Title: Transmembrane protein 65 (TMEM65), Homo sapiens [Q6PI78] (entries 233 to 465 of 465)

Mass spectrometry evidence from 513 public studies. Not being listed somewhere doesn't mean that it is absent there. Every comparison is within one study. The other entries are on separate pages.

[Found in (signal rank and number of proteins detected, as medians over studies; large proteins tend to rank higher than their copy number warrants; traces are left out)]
LNCaP cells; rank 4000 of 6600 (3 studies, 3800 to 5800)
SK-MEL-2 cells; rank 4000 of 6600 (1 study)
HepG2 cells; rank 4500 of 8400 (4 studies, 3200 to 5200)
RKO cells; rank 4300 of 7300 (1 study)
Ewing sarcoma xenograft tumors (Homo sapiens with Mus musculus); rank 3700 of 5600 (1 study)
MV4-11 cells; rank 4600 of 8400 (2 studies, 4400 to 4800)
iPSC-derived neural cells; rank 4600 of 8300 (1 study)
kidney cortex; rank 4000 of 6200 (1 study)
cultured cancer cells; rank 4600 of 8300 (1 study)
LS180 cells; rank 5300 of 11000 (1 study)
HAP1 cells; rank 4300 of 7100 (6 studies, 3900 to 5100)
Mast97 cells; rank 4800 of 8700 (1 study)
iPSC-derived macrophages; rank 4900 of 9100 (1 study)
peripheral blood leukemia cells; rank 3900 of 5800 (1 study)
SUM159PT cells; rank 4000 of 6200 (2 studies, 3200 to 4900)
dermal fibroblasts; rank 3900 of 5800 (3 studies, 1500 to 4000)
iPSC-derived astrocytes (Homo sapiens with JC polyomavirus); rank 4500 of 7600 (1 study)
medulloblastoma; rank 4500 of 7700 (2 studies, 4000 to 5000)
SW1463 cells; rank 4800 of 8600 (1 study)
pancreatic neuroendocrine neoplasm; rank 4300 of 7000 (1 study)
cancer-associated fibroblasts; rank 4100 of 6400 (1 study)
HMy2.C1R cells; rank 4600 of 7700 (1 study)
glioma stem cells; rank 4800 of 8500 (2 studies, 3300 to 6400)
A375 cells; rank 4700 of 8000 (2 studies)
ME-1 cells; rank 4000 of 5800 (1 study)
SH-SY5Y cells; rank 4700 of 8000 (6 studies, 2400 to 5200)
U937 cells; rank 4400 of 6800 (2 studies, 4200 to 4600)
KM12C cells; rank 4400 of 6800 (1 study)
NCI-H2030 cells; rank 4200 of 6200 (1 study)
KYSE-270 cells; rank 4900 of 8300 (1 study)
SK-MEL-28 cells; rank 5600 of 11000 (1 study)
HCT116 cells; rank 4600 of 7400 (9 studies, middle half 3900 to 5200)
MCF7 and T47D cells; rank 4700 of 7400 (1 study)
A-498 cells; rank 4700 of 7400 (1 study)
cervical squamous cell carcinoma cells; rank 4300 of 6300 (1 study)
cholangiocytes; rank 4700 of 7500 (1 study)
K562 cells; rank 4800 of 7700 (3 studies, 4000 to 5600)
GAMG cells; rank 4700 of 7400 (1 study)
A549-hACE2 cells (Homo sapiens with Severe acute respiratory syndrome coronavirus 2); rank 4500 of 6700 (1 study)
1321N1 cells; rank 5700 of 11000 (1 study)
Huh7 cells (Homo sapiens with MERS coronavirus); rank 4600 of 6900 (1 study)
SKOV3-IP1 cells; rank 4400 of 6300 (1 study)
GSC456 glioblastoma stem cells; rank 4600 of 7000 (1 study)
A549-hACE2 cells; rank 4500 of 6700 (1 study)
induced pluripotent stem cells; rank 5200 of 8800 (4 studies, 4100 to 6400)
kidney tubulointerstitium; rank 4600 of 6800 (1 study)
medulloblastoma tumor; rank 5100 of 8300 (1 study)
SNU-C5 cells; rank 5000 of 8000 (1 study)
SNU-C5 cells (Homo sapiens with Escherichia coli); rank 5400 of 9100 (1 study)
foreskin fibroblasts; rank 4800 of 7200 (1 study)
osteosarcoma cells; rank 4800 of 7100 (1 study)
1BR3-hTERT cells; rank 4900 of 7400 (1 study)
urothelial cells; rank 4900 of 7500 (1 study)
urothelial cells (Homo sapiens with BK polyomavirus); rank 5000 of 7500 (1 study)
embryonic stem cells; rank 4900 of 7200 (3 studies, 3600 to 6200)
breast; rank 4900 of 7300 (1 study)
Huh7 cells (Homo sapiens with Severe acute respiratory syndrome coronavirus 2); rank 5000 of 7600 (1 study)
hTERT RPE-1 cells; rank 5100 of 7800 (2 studies, 4300 to 5900)
NCI-H929 cells; rank 5300 of 8500 (1 study)
SW480 cells; rank 5500 of 8800 (2 studies, 4900 to 6000)
NCI-H1568 cells; rank 5000 of 7200 (1 study)
iPSC-derived retinal pigment epithelium; rank 5100 of 7600 (1 study)
fibroblasts (Homo sapiens with Murine respirovirus); rank 5000 of 7300 (1 study)
HT-1080 cells; rank 5500 of 8500 (2 studies, 5100 to 5800)
NALM-6 cells; rank 5400 of 8100 (1 study)
MAST109 cells; rank 5600 of 8700 (1 study)
ARPE-19 cells; rank 5600 of 8300 (1 study)
lentoid bodies; rank 5800 of 8700 (1 study)
kidney tubular epithelial cells; rank 6100 of 9200 (1 study)
embryoid bodies; rank 6200 of 9500 (1 study)
colorectal tumor; rank 7000 of 10000 (1 study)

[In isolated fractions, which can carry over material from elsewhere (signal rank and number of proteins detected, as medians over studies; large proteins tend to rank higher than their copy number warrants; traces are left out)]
U2OS cells, mitochondrial membranes; rank 470 of 3600 (1 study)
substantia nigra, synaptosomes; rank 260 of 1100 (1 study)
U2OS cells, mitochondria-enriched membranes; rank 560 of 3900 (1 study)
SK-BR-3 cells, membranes; rank 490 of 2500 (1 study)
HEK293 cells, mitochondria; rank 830 of 6900 (3 studies, 500 to 1300)
HEK293T cells, mitochondria; rank 580 of 2800 (3 studies, 410 to 650)
umbilical vein endothelial cells, mitochondria; rank 680 of 2900 (1 study)
umbilical vein endothelial cells, mitochondria (Homo sapiens with Acinetobacter baumannii); rank 690 of 2600 (1 study)
NCI-H358 tumoroids, extracellular matrix extract; rank 700 of 2500 (1 study)
brain white matter, myelin; rank 950 of 4600 (1 study)
IMR-90 cells, soluble fraction; rank 1200 of 7100 (1 study)
SK-N-AS cells, plasma membrane; rank 1100 of 4400 (1 study)
cerebral cortex, synaptoneurosomes; rank 1500 of 5400 (1 study)

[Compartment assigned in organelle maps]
mitochondrion; U2OS cells, NCI-H1568 cells, NCI-H1975 cells, NCI-H2009 cells, NCI-H727 cells, Flp-In 293 cells, MRC-5 cells, fibroblasts, liver, HEK293 cells, SGBS adipocytes, iNeurons, iPSC-CMs

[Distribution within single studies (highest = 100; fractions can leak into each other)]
autonomic ganglia cancer cell lines 100, thyroid cancer cells 85, biliary tract cancer cell lines 72, bone cancer cell lines 62, down to haematopoietic and lymphoid cancer cell lines 16
SK-BR-3 cells 100, HCC1954 cells 46, HCC70 cells 45, LCC2 cells 35, down to HCC1187 cells 22
HCC1419 cells 100, MDA-MB-157 cells 44, SUM149PT cells 38, HCC1143 cells 34, down to CAL-51 cells 22
HCC2157 cells 100, HCC1599 cells 62, SUM185PE cells 52, MDA-MB-453 cells 42, down to MDA-MB-231 cells 32
hepatic stellate cells 100, Kupffer cells 62, liver sinusoidal endothelial cells 58
left ventricle 100, left atrium 25, right atrium 25
SH-4 cells 100, RPMI-7951 cells 73, SK-MEL-1 cells 50, SK-MEL-3 cells 46, down to G-361 cells 19
ALL-PO cells 100, 697 cells 77, ALL-SIL cells 68, SEM cells 68, down to HAL-01 cells 18
TT cells 100, SU.86.86 cells 25, KYSE-270 cells 12, COR-L24 cells 6
SK-BR-3 cells membranes 100, Caco-2 cells membranes 24
SNU-182 cells 100, SNU-387 cells 70, PH5CH hepatocytes 60, HuH-6 cells 41, down to PLC/PRF/5 cells 7
LPS141 cells 100, MCF7 cells 65, SK-MEL-2 cells 50, BLM cells 30, down to K562 cells 12
PH5CM-LTb1 cells 100, SNU-182 cells 100, PH5CH-LTm cells 77, SNU-387 cells 69, down to PLC/PRF/5 cells 7
GIN8 cells 100, GIN31 cells 58, astrocytes 56, GIN28 cells 27
GIN8 cells membranes 100, GIN31 cells membranes 74, astrocytes membranes 57, GIN28 cells membranes 32
KURAMOCHI cells 100, SK-OV-3 cells 17, JHOC-5 cells 15, NIH:OVCAR-3 cells 8, down to ES-2 cells 6
NOMO-1 cells 100, MOLM-16 cells 39, K562 cells 20
fractions of MDA-MB-231 cells: motile vesicles 100, blebbisomes 72, large extracellular vesicles 70, small extracellular vesicles 1

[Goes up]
6 Gy irradiation (48 h) vs untreated, in PBRM1 knockout cells [human 1BR3-hTERT immortalized fibroblasts]: 1.5-fold (n=2)
22Rv1 prostate cancer cells vs benign RWPE-1 cells, both in MEM [human 22Rv1 prostate cancer cells vs human RWPE-1 benign prostate epithelial cells]: 3-fold (n=3)
thalidomide-degrader-resistant vs parental [human A1847 ovarian cancer cells]: 1.6-fold (n=4)
RTCB knockout vs non-targeting control, both pre-treated with interferon alpha [human A549 lung adenocarcinoma cells pre-treated with interferon alpha]: quantified only in RTCB KO (n=4)
3D culture vs 2D adherent culture, control shGFP cells [human A673 Ewing sarcoma cells]: 1.4-fold (n=3)
triple-negative breast tumor vs matched adjacent non-tumor tissue [surgically resected breast tissue from patients with triple-negative breast cancer]: 2-fold (n=9)
day 25 vs day 0 of differentiation [human cerebral organoids derived from stem cells]: 1.4-fold (n=4)
day 70 vs day 0 of differentiation [human cerebral organoids derived from stem cells]: 1.6-fold (n=4)
day 120 vs day 0 of differentiation [human cerebral organoids derived from stem cells]: 1.8-fold (n=4)
cortical organoids (IDMA medium) vs undifferentiated iPSCs [10-week cortical organoids differentiated from human induced pluripotent stem cells vs human induced pluripotent stem cells (UCLiOO017-A-1 line)]: quantified only in IDMA organoid (n=3)
cortical organoids (BrainPhys medium) vs undifferentiated iPSCs [10-week cortical organoids differentiated from human induced pluripotent stem cells vs human induced pluripotent stem cells (UCLiOO017-A-1 line)]: quantified only in BrainPhys organoid (n=3)
30 days of differentiation vs undifferentiated stem cells [human neocortex-derived neuroepithelial stem cell cultures]: 6.9-fold (n=3)
60 days of differentiation vs undifferentiated stem cells [human neocortex-derived neuroepithelial stem cell cultures]: 12-fold (n=3)
90 days of differentiation vs undifferentiated stem cells [human neocortex-derived neuroepithelial stem cell cultures]: 12-fold (n=3)
120 days of differentiation vs undifferentiated stem cells [human neocortex-derived neuroepithelial stem cell cultures]: 8.4-fold (n=2)
embryoid bodies vs iPSCs [embryoid bodies differentiated from human hi12 iPSCs vs human hi12 induced pluripotent stem cells]: 1.5-fold (n=3)
doxycycline-induced EWSR1-FLI1 knockdown vs untreated [human EW-1 Ewing sarcoma cells with doxycycline-inducible EWSR1-FLI1 shRNA]: 1.7-fold (n=3)
invasive carcinoma vs FOXJ1-negative epithelium [laser-microdissected epithelial cells from human fallopian tube lesions and high-grade serous carcinoma]: 2-fold (n=6)
YRDC knockdown vs control knockdown, both in high threonine medium [human GSC456 glioblastoma stem cells]: 1.4-fold (n=4)
MFN2-FLAG re-expression vs MFN2 knockout [human HEK293 cells]: 1.7-fold (n=5)
narciclasine (24 h) vs DMSO [human HMC3 microglial cells]: 1.7-fold (n=3)
Torin2 (24 h) vs DMSO [human HMC3 microglial cells]: 2.1-fold (n=3)
miR-940 overexpression vs control pre-miR transfection [human HT-1080 fibrosarcoma cells]: 2.2-fold (n=4)
RSL3 vs vehicle (DMSO) [human HT-1080 fibrosarcoma cells]: 1.3-fold (n=3)
PHD2 and GSTP1 double knockout vs control [human HT29 colorectal cancer cells]: 1.6-fold (n=3)
induced hepatocytes vs iPSCs, both control [induced hepatocytes differentiated from human iPSCs in culture vs human induced pluripotent stem cells]: 3.1-fold (n=5)
Ngn2-induced neurons (18 days) vs hiPSCs [human hiPSC-derived Ngn2-induced neurons vs human hiPSCs]: 22-fold (n=2)
day 1 vs day 0 of neuronal differentiation [H9 human embryonic stem cells differentiating into induced neurons by NGN2 induction]: 1.4-fold (n=2)
day 2 vs day 0 of neuronal differentiation [H9 human embryonic stem cells differentiating into induced neurons by NGN2 induction]: 1.9-fold (n=2)
day 4 vs day 0 of neuronal differentiation [H9 human embryonic stem cells differentiating into induced neurons by NGN2 induction]: 2-fold (n=2)
day 6 vs day 0 of neuronal differentiation [H9 human embryonic stem cells differentiating into induced neurons by NGN2 induction]: 2.2-fold (n=2); this study has 4 more such comparisons
9 days of differentiation vs undifferentiated iPSCs [human iPSC-derived NGN2-induced glial-free excitatory neurons (igNeurons) differentiated from iPSCs]: 3-fold (n=3)
day 21 vs day 15 of differentiation [human iPSC-derived NGN2-induced glial-free excitatory neurons (igNeurons) differentiated from iPSCs]: 2.1-fold (n=3)
day 40 neurons vs undifferentiated iPSCs [human iPSC-derived NGN2-induced glial-free excitatory neurons (igNeurons) differentiated from iPSCs]: 28-fold (n=3)
day 7 of neuronal induction vs undifferentiated iPSCs [human iPSC-derived cells carrying doxycycline-inducible NGN2, cultured feeder-free]: 3.5-fold (n=3)
day 14 of neuronal induction vs undifferentiated iPSCs [human iPSC-derived cells carrying doxycycline-inducible NGN2, cultured feeder-free]: 6.1-fold (n=3)
day 60 vs day 5 of maturation, wild type [human iPSC-derived cardiomyocytes]: 85-fold (n=3)
day 60 vs day 5 of maturation, cTnC D65A mutant [human iPSC-derived cardiomyocytes]: 4.2-fold (n=3)
day 17 of differentiation vs day 0 [human induced pluripotent stem cells differentiated into keratinocytes in culture]: 2.4-fold (n=5)
day 7 of neuronal differentiation vs undifferentiated iPSCs [human KOLF2.1J iPSCs differentiated into neurons in culture]: 4-fold (n=5)
day 10 of neuronal differentiation vs undifferentiated iPSCs [human KOLF2.1J iPSCs differentiated into neurons in culture]: 6.4-fold (n=5)
day 14 of neuronal differentiation vs undifferentiated iPSCs [human KOLF2.1J iPSCs differentiated into neurons in culture]: 9.4-fold (n=5)
day 21 of neuronal differentiation vs undifferentiated iPSCs [human KOLF2.1J iPSCs differentiated into neurons in culture]: 11-fold (n=5)
day 28 of neuronal differentiation vs undifferentiated iPSCs [human KOLF2.1J iPSCs differentiated into neurons in culture]: 12-fold (n=5)
day 7 of differentiation vs day 0 iPSCs [human Ff-I01 iPSCs differentiated into hepatocyte-like cells in 2D culture]: 1.7-fold (n=3)
day 11 of differentiation vs day 0 iPSCs [human Ff-I01 iPSCs differentiated into hepatocyte-like cells in 2D culture]: 1.6-fold (n=3)
day 13 of differentiation vs day 0 iPSCs [human Ff-I01 iPSCs differentiated into hepatocyte-like cells in 2D culture]: 1.5-fold (n=3)
day 17 of differentiation vs day 0 iPSCs [human Ff-I01 iPSCs differentiated into hepatocyte-like cells in 2D culture]: 2.6-fold (n=2)
day 21 of differentiation vs day 0 iPSCs [human Ff-I01 iPSCs differentiated into hepatocyte-like cells in 2D culture]: 2.3-fold (n=3)
apical-out suspension culture vs Matrigel culture, both in differentiation medium for 6 days [human jejunal enteroids derived from adult stem cells]: 3.3-fold (n=4)
erdafitinib-resistant vs parental [human JMSU1 bladder cancer cells]: 1.6-fold (n=3)
hepatocellular carcinoma tumor vs adjacent non-tumor tissue [liver tissue from patients with hepatocellular carcinoma]: 2.7-fold (n=124)
compound T (48 h) vs DMSO [human LNCaP cells]: 1.5-fold (n=3)
day 15 of differentiation vs day 0, wild type [human LUHMES cells differentiated towards neurons in culture]: 3.2-fold (n=3)
CL1-5 cell line vs CL1-0 cell line [membrane proteins from human lung adenocarcinoma cell lines]: 2.4-fold (n=3)
tamoxifen-resistant (TAMR) vs parental, both serum-starved and unstimulated [human MCF7 breast cancer cells]: 1.6-fold (n=3)
cisplatin-resistant vs cisplatin-sensitive [human MDA-MB-231 triple-negative breast cancer cells]: 1.7-fold (n=3)
palbociclib (7 days) vs DMSO, in serum-containing medium [human MDA-MB-231 breast cancer cells]: 1.4-fold (n=2)
palbociclib (7 days) vs DMSO, serum-free medium for the last 24 h [human MDA-MB-231 breast cancer cells]: 1.3-fold (n=3)
RMC-7977 (168 h) vs DMSO [human PANC-1 pancreatic cancer cells]: 1.8-fold (n=3)
PC3 prostate cancer cells vs benign RWPE-1 cells, both in MEM [human PC3 prostate cancer cells vs human RWPE-1 benign prostate epithelial cells]: 1.6-fold (n=3)
day 3 vs day 0 of neuronal induction, 2D culture [human ReNcell neural stem cells differentiated into neurons]: 2.3-fold (n=2)
day 8 vs day 0 of neuronal induction, 2D culture [human ReNcell neural stem cells differentiated into neurons]: 4.5-fold (n=2)
day 18 vs day 0 of neuronal induction, 2D culture [human ReNcell neural stem cells differentiated into neurons]: 5.3-fold (n=2)
day 3 vs day 0 of neuronal induction, 3D culture [human ReNcell neural stem cells differentiated into neurons]: 2.1-fold (n=2); this study has 2 more such comparisons
10 µM TBBPA vs DMSO (8 days) [in vitro differentiated human SGBS adipocytes]: 1.6-fold (n=4)
differentiated vs undifferentiated, wild type [human SH-SY5Y neuroblastoma cells]: 1.9-fold (n=3)
FT671 vs DMSO, undifferentiated [human SH-SY5Y neuroblastoma cells]: 2.1-fold (n=3)
retinoic acid in 10% FBS for 6 days vs undifferentiated [human SH-SY5Y neuroblastoma cells]: 5.2-fold (n=3)
retinoic acid then retinoic acid plus TPA in 10% FBS for 6 days vs undifferentiated [human SH-SY5Y neuroblastoma cells]: 3.8-fold (n=3)
retinoic acid in 3% FBS for 6 days vs undifferentiated [human SH-SY5Y neuroblastoma cells]: 6.2-fold (n=3)
differentiation for 10 days vs undifferentiated, wild type [human SH-SY5Y neuroblastoma cells]: 2.1-fold (n=3)
long-term endurance training vs untrained, in men [vastus lateralis skeletal muscle of adult men]: 1.5-fold (n=9)
DOT1L inhibitor plus EZH2 inhibitor vs DMSO [human SU-DHL-6 diffuse large B cell lymphoma cells]: 1.5-fold (n=4)
MVA infection with cytosine arabinoside (12 h) vs mock-infected (12 h) [PMA-differentiated human THP-1 macrophages]: 1.3-fold (n=2)
PMA-differentiated M0 macrophages vs undifferentiated THP-1 monocytes [PMA-differentiated human THP-1 macrophages vs human THP-1 cells]: 2.2-fold (n=3)

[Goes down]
DZNep vs vehicle, SARS-CoV infected [human A549-ACE2 cells]: 1.7-fold (n=4)
EBV infection (2 days) vs uninfected [primary B cells isolated from human peripheral blood and cultured]: 1.6-fold (n=3)
EBV infection (4 days) vs uninfected [primary B cells isolated from human peripheral blood and cultured]: 2.1-fold (n=3)
EBV infection (7 days) vs uninfected [primary B cells isolated from human peripheral blood and cultured]: 2.1-fold (n=3)
EBV infection (14 days) vs uninfected [primary B cells isolated from human peripheral blood and cultured]: 2.3-fold (n=3)
EBV infection (28 days) vs uninfected [primary B cells isolated from human peripheral blood and cultured]: 3.4-fold (n=3)
hESC-macrophage engraftment vs no macrophages, day 3 [engineered cardiac microtissues from human embryonic stem cell-derived cardiomyocytes and fibroblasts]: 1.7-fold (n=7)
Barth syndrome vs non-failing donors [left ventricular heart tissue of humans]: 1.7-fold (n=13)
GTPBP8 knockout vs wild type [mitochondria isolated from human HEK293 cells]: 5.3-fold (n=3)
MFN2 knockout vs wild type [human HEK293 cells]: 1.6-fold (n=5)
HNF4A DNA-binding domain deletion vs wild type, at day 9 [hepatic progenitor cells (day 9 of differentiation) derived from human embryonic stem cells]: 2.7-fold (n=4)
HNF4A DNA-binding domain deletion vs wild type, at day 16 [immature hepatocytes (day 16 of differentiation) derived from human embryonic stem cells]: 4-fold (n=4)
25 µM mitragynine (24 h) vs DMSO vehicle [human HT-29 colorectal adenocarcinoma cells]: 2.2-fold (n=5)
10 µM DUBTAC A1 (48 h) vs DMSO [human Huh7 cells]: 1.7-fold (n=3)
FAM134C-GFP rescue vs double knockout without rescue [human H9 embryonic stem cell-derived induced neurons at day 12 of differentiation]: 1.3-fold (n=3)
iPSC 201B7 vs parental dermal fibroblasts [human induced pluripotent stem cells 201B7 vs human dermal fibroblasts HDF1388 in culture]: 1.9-fold (n=3)
lymphocyte-rich hepatocellular carcinoma vs adjacent normal tissue [formalin-fixed paraffin-embedded liver tissue from patients with hepatocellular carcinoma]: 2.1-fold (n=13)
10 nM R1881 vs ethanol vehicle [human LNCaP cells grown in charcoal-stripped serum medium]: 1.9-fold (n=3)
TR-57 (150 nM, 48 h) vs DMSO vehicle [human MDA-MB-231 triple-negative breast cancer cells]: 2.1-fold (n=11)
STAU1 knockdown vs control [human RD embryonal rhabdomyosarcoma cells]: 1.6-fold (n=3)
palbociclib alone (enlarged) vs palbociclib plus Torin1 for 6 days [human RPE1 cells arrested in G1 with palbociclib]: 1.4-fold (n=3)
CPSF6 knockdown vs non-silencing control, both at 37 °C [human U-2 OS osteosarcoma cells]: 1.7-fold (n=4)
CPSF6 knockdown vs non-silencing control, both at 39 °C [human U-2 OS osteosarcoma cells]: 1.6-fold (n=4)
32 °C vs 37 °C in non-silencing control cells [human U-2 OS osteosarcoma cells]: 2.1-fold (n=4)
32 °C vs 37 °C in CPSF6 knockdown cells [human U-2 OS osteosarcoma cells]: 1.7-fold (n=4)
reconditioning with whole blood vs decellularized [tissue-engineered human veins]: 1.5-fold (n=15)

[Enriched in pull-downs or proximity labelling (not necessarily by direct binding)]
NDUFA9 pull-down vs mitochondrial-targeted control, empty vector, DMSO [streptavidin pull-downs of mitochondrial fractions from human cultured cells expressing TurboID (BF) fusions]: 3.3-fold (n=3)
ATP5A pull-down vs mitochondrial-targeted control, empty vector, DMSO [streptavidin pull-downs of mitochondrial fractions from human cultured cells expressing TurboID (BF) fusions]: 2.8-fold (n=3)
COX4-FLAG pull-down vs untagged control [anti-FLAG pull-downs from human HEK293 cells]: quantified only in COX4-FLAG WT (n=3)
TMEM65-1D4 pull-down vs untagged TMEM65-knockout control pull-down [anti-1D4 co-immunoprecipitates from TMEM65-knockout human HEK293 cells]: quantified only in TMEM65-1D4 bait (n=2)
AFG3L2-His pull-down vs cells without His-tagged bait [anti-His pull-downs from human HEK293T Flp-In T-REx cells after DSP cross-linking and digitonin lysis]: 9.2-fold (n=4)
AFG3L2 E408Q-His pull-down vs cells without His-tagged bait [anti-His pull-downs from human HEK293T Flp-In T-REx cells after DSP cross-linking and digitonin lysis]: 5.8-fold (n=4)
3D spheres enriched for cancer stem cells vs adherent 2D culture [primary high-grade serous ovarian cancer cells derived from patient ascites and cultured ex vivo]: 2-fold (n=10)

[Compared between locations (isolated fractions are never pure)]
density fraction 4 (endo-lysosomal-enriched EVs) vs fraction 1 (plasma membrane-enriched EVs) [extracellular vesicles isolated by density gradient from postmortem brain tissue of individuals with Alzheimer's disease]: 2.2-fold higher (n=8)
density fraction 7 (mitochondria-enriched EVs) vs fraction 4 (endo-lysosomal-enriched EVs) [extracellular vesicles isolated by density gradient from postmortem brain tissue of individuals with Alzheimer's disease]: 9.7-fold higher (n=8)
density fraction 8 vs fraction 1 [extracellular vesicles isolated by density gradient from postmortem brain tissue of individuals with Alzheimer's disease]: 61-fold higher (n=5)
membrane/organelle fraction vs cytosol, resting cells [Homo sapiens CD4+ T cells]: 4.1-fold higher (n=3)
FOXJ1-positive vs FOXJ1-negative epithelium [laser-microdissected epithelial cells from human fallopian tube lesions and high-grade serous carcinoma]: 1.6-fold higher (n=25)
immortalized HCMEC/D3 cells vs primary HBMVEC [Homo sapiens]: 2.9-fold lower (n=3)
hepatic stellate cells vs hepatocytes [Homo sapiens]: quantified only in Stellate cells (n=3)
HepG2 cells vs PH5CH hepatocytes [Homo sapiens]: 6-fold lower (n=3)
HLE cells vs PH5CH hepatocytes [Homo sapiens]: 2.5-fold lower (n=3)
hiPS cells vs HEK293 cells, both carrying inducible KRAB-dCas9 [Homo sapiens]: 15-fold lower (n=3)
neurites vs somata, wild-type ZNF804A [Homo sapiens iPSC-derived cortical neurons]: 1.7-fold lower (n=5)
KURAMOCHI vs OVSAHO cells [Homo sapiens]: 13-fold higher (n=6)
KURAMOCHI vs NIHOVCAR3 cells [Homo sapiens]: 12-fold higher (n=6)
KURAMOCHI vs CAOV3 cells [Homo sapiens]: 14-fold higher (n=6)
left atrium vs left ventricle [human heart tissue biopsies from patients undergoing mitral valve surgery]: 3.6-fold lower (n=3)
MoVes vs small EVs [extracellular vesicles from human MDA-MB-231 breast cancer cells]: 250-fold higher (n=3)
hSYN1::dTomato+ neurons vs SOX2::EGFP+ progenitors at day 90 [Homo sapiens]: 1.4-fold higher (n=3)
ductal organoids vs exocrine tissue [Homo sapiens]: quantified only in Exocrine tissue (n=2)
islets vs exocrine tissue, non-pregnant [Homo sapiens]: 1.9-fold higher (n=6)
fibroblast-like synoviocytes vs mesenchymal stromal cells [Homo sapiens]: 2.1-fold higher (n=5)
white matter vs cortex in control brain [laser-microdissected formalin-fixed post-mortem human brain tissue]: 3.4-fold lower (n=3)